Title: Proteome of mock-infected human Caco-2 colorectal cells at 2 h (1 to 282 of 4512)

Caco-2 is a human colorectal adenocarcinoma cell line with enterocyte-like features that supports SARS-CoV-2 replication. These cells served as the uninfected, untreated control in a study of antiviral herbal infusions and were harvested 2 h after mock infection.

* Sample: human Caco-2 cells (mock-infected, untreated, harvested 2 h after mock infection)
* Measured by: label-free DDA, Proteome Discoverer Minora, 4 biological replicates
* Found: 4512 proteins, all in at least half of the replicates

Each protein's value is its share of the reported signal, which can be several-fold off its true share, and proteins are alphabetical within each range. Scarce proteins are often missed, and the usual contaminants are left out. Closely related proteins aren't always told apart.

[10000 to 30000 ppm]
Gene	Protein id	Protein
GAPDH	P04406	Glyceraldehyde-3-phosphate dehydrogenase
H4C1	P62805	Histone H4
HSPD1	P10809	60 kDa heat shock protein, mitochondrial
KRT18	P05783	Keratin, type I cytoskeletal 18
KRT8	P05787	Keratin, type II cytoskeletal 8

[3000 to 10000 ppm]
Gene name	Protein id	Description
ACTB	P60709	Actin, cytoplasmic 1
ACTN4	O43707	Alpha-actinin-4
AHCY	P23526	Adenosylhomocysteinase
AHNAK	Q09666	Neuroblast differentiation-associated protein AHNAK
ALDOA	P04075	Fructose-bisphosphate aldolase A
ANXA2	P07355	Annexin A2
ATP5F1A	P25705	ATP synthase F(1) complex subunit alpha, mitochondrial
ATP5F1B	P06576	ATP synthase F(1) complex subunit beta, mitochondrial
BAG6	P46379	Large proline-rich protein BAG6
CKB	P12277	Creatine kinase B-type
EEF1A1	P68104	Elongation factor 1-alpha 1
EEF1G	P26641	Elongation factor 1-gamma
EEF2	P13639	Elongation factor 2
ENO1	P06733	Alpha-enolase
FASN	P49327	Fatty acid synthase
FLNA	P21333	Filamin-A
FLNB	O75369	Filamin-B
H1-3	P16402	Histone H1.3
H2AC20	Q16777	Histone H2A type 2-C
H2BC18	Q5QNW6	Histone H2B type 2-F
HNRNPA1	P09651	Heterogeneous nuclear ribonucleoprotein A1
HNRNPA2B1	P22626	Heterogeneous nuclear ribonucleoproteins A2/B1
HNRNPK	P61978	Heterogeneous nuclear ribonucleoprotein K
HSP90AA1	P07900	Heat shock protein HSP 90-alpha
HSP90AB1	P08238	Heat shock protein HSP 90-beta
HSP90B1	P14625	Endoplasmin
HSPA5	P11021	Endoplasmic reticulum chaperone BiP
HSPA8	P11142	Heat shock cognate 71 kDa protein
HSPA9	P38646	Stress-70 protein, mitochondrial
HSPE1	P61604	10 kDa heat shock protein, mitochondrial
KRT19	P08727	Keratin, type I cytoskeletal 19
LDHA	P00338	L-lactate dehydrogenase A chain
LDHB	P07195	L-lactate dehydrogenase B chain
LGALS3	P17931	Galectin-3
LRPPRC	P42704	Leucine-rich PPR motif-containing protein, mitochondrial
NCL	P19338	Nucleolin
NPM1	P06748	Nucleophosmin
P4HB	P07237	Protein disulfide-isomerase
PDIA3	P30101	Protein disulfide-isomerase A3
PGK1	P00558	Phosphoglycerate kinase 1
PKM	P14618	Pyruvate kinase PKM
SPTAN1	Q13813	Spectrin alpha chain, non-erythrocytic 1
SPTBN1	Q01082	Spectrin beta chain, non-erythrocytic 1
TPI1	P60174	Triosephosphate isomerase
YWHAE	P62258	14-3-3 protein epsilon

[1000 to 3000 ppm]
Gene name	Accession	Description
ACAT1	P24752	Acetyl-CoA acetyltransferase, mitochondrial
AGR2	O95994	Anterior gradient protein 2 homolog
ALDH1A1	P00352	Aldehyde dehydrogenase 1A1
ANXA3	P12429	Annexin A3
ANXA4	P09525	Annexin A4
ATIC	P31939	Bifunctional purine biosynthesis protein ATIC
ATP1A1	P05023	Sodium/potassium-transporting ATPase subunit alpha-1
BTF3	P20290	Transcription factor BTF3
CALR	P27797	Calreticulin
CANX	P27824	Calnexin
CCT2	P78371	T-complex protein 1 subunit beta
CCT3	P49368	T-complex protein 1 subunit gamma
CCT4	P50991	T-complex protein 1 subunit delta
CCT5	P48643	T-complex protein 1 subunit epsilon
CCT6A	P40227	T-complex protein 1 subunit zeta
CCT7	Q99832	T-complex protein 1 subunit eta
CCT8	P50990	T-complex protein 1 subunit theta
CFL1	P23528	Cofilin-1
CLIC1	O00299	Chloride intracellular channel protein 1
CLTC	Q00610	Clathrin heavy chain 1
COPA	P53621	Coatomer subunit alpha
CS	O75390	Citrate synthase, mitochondrial
CSE1L	P55060	Exportin-2
DDX21	Q9NR30	Nucleolar RNA helicase 2
DHX9	Q08211	ATP-dependent RNA helicase A
DSP	P15924	Desmoplakin
DYNC1H1	Q14204	Cytoplasmic dynein 1 heavy chain 1
ECHS1	P30084	Enoyl-CoA hydratase, mitochondrial
EEF1B2	P24534	Elongation factor 1-beta
EEF1D	P29692	Elongation factor 1-delta
EIF3A	Q14152	Eukaryotic translation initiation factor 3 subunit A
EIF4A1	P60842	Eukaryotic initiation factor 4A-I
EIF5A	P63241	Eukaryotic translation initiation factor 5A-1
EIF6	P56537	Eukaryotic translation initiation factor 6
EZR	P15311	Ezrin
FKBP4	Q02790	Peptidyl-prolyl cis-trans isomerase FKBP4
FLNC	Q14315	Filamin-C
GANAB	Q14697	Neutral alpha-glucosidase AB
GART	P22102	Trifunctional purine biosynthetic protein adenosine-3
GDI2	P50395	Rab GDP dissociation inhibitor beta
GFPT1	Q06210	Glutamine--fructose-6-phosphate aminotransferase [isomerizing] 1
GLUD1	P00367	Glutamate dehydrogenase 1, mitochondrial
GPI	P06744	Glucose-6-phosphate isomerase
H1-5	P16401	Histone H1.5
H2BC20P	Q6DN03	Putative histone H2B type 2-C
HADHA	P40939	Trifunctional enzyme subunit alpha, mitochondrial
HMGB1	P09429	High mobility group protein B1
HNRNPA3	P51991	Heterogeneous nuclear ribonucleoprotein A3
HNRNPC	P07910	Heterogeneous nuclear ribonucleoproteins C1/C2
HNRNPL	P14866	Heterogeneous nuclear ribonucleoprotein L
HNRNPM	P52272	Heterogeneous nuclear ribonucleoprotein M
HNRNPU	Q00839	Heterogeneous nuclear ribonucleoprotein U
HSPA1B	P0DMV9	Heat shock 70 kDa protein 1B
HSPA4	P34932	Heat shock 70 kDa protein 4
HSPH1	Q92598	Heat shock protein 105 kDa
HYOU1	Q9Y4L1	Hypoxia up-regulated protein 1
IDH1	O75874	Isocitrate dehydrogenase [NADP] cytoplasmic
IGF2BP1	Q9NZI8	Insulin-like growth factor 2 mRNA-binding protein 1
ILF3	Q12906	Interleukin enhancer-binding factor 3
IQGAP1	P46940	Ras GTPase-activating-like protein IQGAP1
KPNB1	Q14974	Importin subunit beta-1
LCP1	P13796	Plastin-2
LMNA	P02545	Prelamin-A/C
LMNB1	P20700	Lamin-B1
LRRC59	Q96AG4	Leucine-rich repeat-containing protein 59
MATR3	P43243	Matrin-3
MDH2	P40926	Malate dehydrogenase, mitochondrial
MTHFD1	P11586	C-1-tetrahydrofolate synthase, cytoplasmic
MYH9	P35579	Myosin-9
PA2G4	Q9UQ80	Proliferation-associated protein 2G4
PABPC1	P11940	Polyadenylate-binding protein 1
PDIA4	P13667	Protein disulfide-isomerase A4
PDIA6	Q15084	Protein disulfide-isomerase A6
PFN1	P07737	Profilin-1
PHB1	P35232	Prohibitin 1
PHB2	Q99623	Prohibitin-2
PHGDH	O43175	D-3-phosphoglycerate dehydrogenase
PLEC	Q15149	Plectin
PPA1	Q15181	Inorganic pyrophosphatase
PPIB	P23284	Peptidyl-prolyl cis-trans isomerase B
PRDX2	P32119	Peroxiredoxin-2
PRDX6	P30041	Peroxiredoxin-6
PRKDC	P78527	DNA-dependent protein kinase catalytic subunit
PRPF8	Q6P2Q9	Pre-mRNA-processing-splicing factor 8
PTBP1	P26599	Polypyrimidine tract-binding protein 1
RACK1	P63244	Small ribosomal subunit protein RACK1
RAN	P62826	GTP-binding nuclear protein Ran
RARS1	P54136	Arginine--tRNA ligase, cytoplasmic
RPL10	P27635	Large ribosomal subunit protein uL16
RPL10A	P62906	Large ribosomal subunit protein uL1
RPL12	P30050	Large ribosomal subunit protein uL11
RPL13A	P40429	Large ribosomal subunit protein uL13
RPL18	Q07020	Large ribosomal subunit protein eL18
RPL18A	Q02543	Large ribosomal subunit protein eL20
RPL23A	P62750	Large ribosomal subunit protein uL23
RPL27	P61353	Large ribosomal subunit protein eL27
RPL3	P39023	Large ribosomal subunit protein uL3
RPL4	P36578	Large ribosomal subunit protein uL4
RPL5	P46777	Large ribosomal subunit protein uL18
RPL6	Q02878	Large ribosomal subunit protein eL6
RPL7	P18124	Large ribosomal subunit protein uL30
RPL7A	P62424	Large ribosomal subunit protein eL8
RPL8	P62917	Large ribosomal subunit protein uL2
RPLP0	P05388	Large ribosomal subunit protein uL10
RPLP2	P05387	Large ribosomal subunit protein P2
RPN1	P04843	Dolichyl-diphosphooligosaccharide--protein glycosyltransferase subunit 1
RPS11	P62280	Small ribosomal subunit protein uS17
RPS13	P62277	Small ribosomal subunit protein uS15
RPS14	P62263	Small ribosomal subunit protein uS11
RPS16	P62249	Small ribosomal subunit protein uS9
RPS18	P62269	Small ribosomal subunit protein uS13
RPS2	P15880	Small ribosomal subunit protein uS5
RPS25	P62851	Small ribosomal subunit protein eS25
RPS3	P23396	Small ribosomal subunit protein uS3
RPS3A	P61247	Small ribosomal subunit protein eS1
RPS4X	P62701	Small ribosomal subunit protein eS4, X isoform
RPS8	P62241	Small ribosomal subunit protein eS8
RPS9	P46781	Small ribosomal subunit protein uS4
RPSA	P08865	Small ribosomal subunit protein uS2
RRBP1	Q9P2E9	Ribosome-binding protein 1
SDHA	P31040	Succinate dehydrogenase [ubiquinone] flavoprotein subunit, mitochondrial
SERPINH1	P50454	Serpin H1
SET	Q01105	Protein SET
SKIC3	Q6PGP7	Superkiller complex protein 3
SLC25A3	Q00325	Solute carrier family 25 member 3
SLC3A2	P08195	Amino acid transporter heavy chain SLC3A2
SNRNP200	O75643	U5 small nuclear ribonucleoprotein 200 kDa helicase
SSB	P05455	Lupus La protein
STIP1	P31948	Stress-induced-phosphoprotein 1
TCP1	P17987	T-complex protein 1 subunit alpha
TFRC	P02786	Transferrin receptor protein 1
TKT	P29401	Transketolase
TLN1	Q9Y490	Talin-1
TUBB	P07437	Tubulin beta chain
TUFM	P49411	Elongation factor Tu, mitochondrial
UBA1	P22314	Ubiquitin-like modifier-activating enzyme 1
VCP	P55072	Transitional endoplasmic reticulum ATPase
VDAC1	P21796	Non-selective voltage-gated ion channel VDAC1
VDAC2	P45880	Non-selective voltage-gated ion channel VDAC2
VIL1	P09327	Villin-1
WDR1	O75083	WD repeat-containing protein 1
XRCC5	P13010	X-ray repair cross-complementing protein 5
XRCC6	P12956	X-ray repair cross-complementing protein 6
YWHAB	P31946	14-3-3 protein beta/alpha
YWHAZ	P63104	14-3-3 protein zeta/delta

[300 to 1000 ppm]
Gene	Protein id	Protein name
ACLY	P53396	ATP-citrate synthase
ACO2	Q99798	Aconitate hydratase, mitochondrial
ALDH18A1	P54886	Delta-1-pyrroline-5-carboxylate synthase
ALDH2	P05091	Aldehyde dehydrogenase, mitochondrial
ATP2A2	P16615	Sarcoplasmic/endoplasmic reticulum calcium ATPase 2
C1QBP	Q07021	Complement component 1 Q subcomponent-binding protein, mitochondrial
CAD	P27708	Multifunctional protein CAD
CAND1	Q86VP6	Cullin-associated NEDD8-dissociated protein 1
CTNNA1	P35221	Catenin alpha-1
DARS1	P14868	Aspartate--tRNA ligase, cytoplasmic
DDX17	Q92841	Probable ATP-dependent RNA helicase DDX17
DDX3X	O00571	ATP-dependent RNA helicase DDX3X
DDX5	P17844	Probable ATP-dependent RNA helicase DDX5
EFTUD2	Q15029	116 kDa U5 small nuclear ribonucleoprotein component
EIF2S1	P05198	Eukaryotic translation initiation factor 2 subunit 1
EIF2S3	P41091	Eukaryotic translation initiation factor 2 subunit 3
EIF3B	P55884	Eukaryotic translation initiation factor 3 subunit B
EIF4G1	Q04637	Eukaryotic translation initiation factor 4 gamma 1
ETFA	P13804	Electron transfer flavoprotein subunit alpha, mitochondrial
ETFB	P38117	Electron transfer flavoprotein subunit beta
GCN1	Q92616	Stalled ribosome sensor GCN1
GMPS	P49915	GMP synthase [glutamine-hydrolyzing]
GOT2	P00505	Aspartate aminotransferase, mitochondrial
H2AZ2	Q71UI9	Histone H2A.V
HADHB	P55084	Trifunctional enzyme subunit beta, mitochondrial
HNRNPD	Q14103	Heterogeneous nuclear ribonucleoprotein D0
HNRNPF	P52597	Heterogeneous nuclear ribonucleoprotein F
ILF2	Q12905	Interleukin enhancer-binding factor 2
IMMT	Q16891	MICOS complex subunit MIC60
IMPDH2	P12268	Inosine-5'-monophosphate dehydrogenase 2
IPO5	O00410	Importin-5
JUP	P14923	Junction plakoglobin
KHSRP	Q92945	Far upstream element-binding protein 2
MACROH2A1	O75367	Core histone macro-H2A.1
MAPRE1	Q15691	Microtubule-associated protein RP/EB family member 1
MCM2	P49736	DNA replication licensing factor MCM2
MCM6	Q14566	DNA replication licensing factor MCM6
MCM7	P33993	DNA replication licensing factor MCM7
MDH1	P40925	Malate dehydrogenase, cytoplasmic
MIF	P14174	Macrophage migration inhibitory factor
MKI67	P46013	Proliferation marker protein Ki-67
NHERF1	O14745	Na(+)/H(+) exchange regulatory cofactor NHE-RF1
NONO	Q15233	Non-POU domain-containing octamer-binding protein
NOP56	O00567	Nucleolar protein 56
NUMA1	Q14980	Nuclear mitotic apparatus protein 1
OLA1	Q9NTK5	Obg-like ATPase 1
PAICS	P22234	Bifunctional phosphoribosylaminoimidazole carboxylase/phosphoribosylaminoimidazole succinocarboxamide synthetase
PARK7	Q99497	Parkinson disease protein 7
PCNA	P12004	Proliferating cell nuclear antigen
PGAM1	P18669	Phosphoglycerate mutase 1
PRDX3	P30048	Thioredoxin-dependent peroxide reductase, mitochondrial
PSMD2	Q13200	26S proteasome non-ATPase regulatory subunit 2
PYGL	P06737	Glycogen phosphorylase, liver form
RAB7A	P51149	Ras-related protein Rab-7a
RALY	Q9UKM9	RNA-binding protein Raly
RPL11	P62913	Large ribosomal subunit protein uL5
RPL13	P26373	Large ribosomal subunit protein eL13
RPL14	P50914	Large ribosomal subunit protein eL14
RPL15	P61313	Large ribosomal subunit protein eL15
RPL17	P18621	Large ribosomal subunit protein uL22
RPL24	P83731	Large ribosomal subunit protein eL24
RPL27A	P46776	Large ribosomal subunit protein uL15
RPN2	P04844	Dolichyl-diphosphooligosaccharide--protein glycosyltransferase subunit 2
RPS12	P25398	Small ribosomal subunit protein eS12
RPS15A	P62244	Small ribosomal subunit protein uS8
RPS17	P08708	Small ribosomal subunit protein eS17
RPS19	P39019	Small ribosomal subunit protein eS19
RPS20	P60866	Small ribosomal subunit protein uS10
RPS23	P62266	Small ribosomal subunit protein uS12
RPS5	P46782	Small ribosomal subunit protein uS7
RPS6	P62753	Small ribosomal subunit protein eS6
RPS7	P62081	Small ribosomal subunit protein eS7
SFPQ	P23246	Splicing factor, proline- and glutamine-rich
SHMT2	P34897	Serine hydroxymethyltransferase, mitochondrial
SND1	Q7KZF4	Staphylococcal nuclease domain-containing protein 1
SRSF1	Q07955	Serine/arginine-rich splicing factor 1
ST13	P50502	Hsc70-interacting protein
STRAP	Q9Y3F4	Serine-threonine kinase receptor-associated protein
SYNCRIP	O60506	Heterogeneous nuclear ribonucleoprotein Q
TAGLN2	P37802	Transgelin-2
TALDO1	P37837	Transaldolase
TARS1	P26639	Threonine--tRNA ligase 1, cytoplasmic
TOP1	P11387	DNA topoisomerase 1
TRAP1	Q12931	Heat shock protein 75 kDa, mitochondrial
TRIM28	Q13263	Transcription intermediary factor 1-beta
XPO1	O14980	Exportin-1
YWHAQ	P27348	14-3-3 protein theta

The simple-epithelial keratins KRT8, KRT18 and KRT19 sit at or near the top, alongside glycolytic enzymes, histones and chaperones, as expected for an epithelial carcinoma line.